# Macaca mulatta F12 (Coagulation factor XII)

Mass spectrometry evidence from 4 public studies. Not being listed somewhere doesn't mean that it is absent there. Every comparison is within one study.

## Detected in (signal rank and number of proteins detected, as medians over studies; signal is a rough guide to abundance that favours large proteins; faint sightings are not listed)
cerebrospinal fluid — no. 150 of 750 (1 study)
seminal plasma — no. 540 of 1600 (1 study)
aortic arch — no. 1400 of 4800 (1 study)
femoral vein — no. 1200 of 3300 (1 study)
femoral artery — no. 1500 of 3500 (1 study)
ovary — no. 1700 of 4400 (1 study)
uterus — no. 1900 of 4800 (1 study)
skin of back — no. 2000 of 5300 (1 study)
lung — no. 2200 of 6200 (1 study)
stomach — no. 2300 of 6600 (1 study)
carotid artery — no. 2000 of 4500 (1 study)
ileocecum — no. 2400 of 5300 (1 study)
heart — no. 2000 of 3300 (1 study)
liver — no. 2600 of 4900 (1 study)
fallopian tube — no. 3200 of 6400 (1 study)
thyroid gland — no. 3000 of 5000 (1 study)
cecum — no. 3700 of 6500 (1 study)
pituitary gland — no. 3900 of 7200 (1 study)
adrenal gland — no. 4400 of 7100 (1 study)
thymus — no. 4700 of 6800 (1 study)

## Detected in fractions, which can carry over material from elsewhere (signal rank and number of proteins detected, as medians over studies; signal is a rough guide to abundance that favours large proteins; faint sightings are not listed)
amniotic fluid, depleted of abundant proteins — no. 130 of 1300 (1 study)

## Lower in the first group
albumin-depleted amniotic fluid from pregnant rhesus macaques | gestation day 110 vs day 85 | 1.5-fold (n=7)